# Caenorhabditis elegans polyribonucleotide nucleotidyltransferase (pnpt-1)

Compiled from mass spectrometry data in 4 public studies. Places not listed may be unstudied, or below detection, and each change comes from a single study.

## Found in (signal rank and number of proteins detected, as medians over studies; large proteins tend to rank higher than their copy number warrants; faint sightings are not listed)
- whole animal | #2600 of 4700 (2 studies, 2500 to 2600)
- whole organism | #3200 of 5300 (1 study)

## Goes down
- insoluble protein aggregates from Caenorhabditis elegans; day 6 vs day 0, wild type: 1.5x (n=3)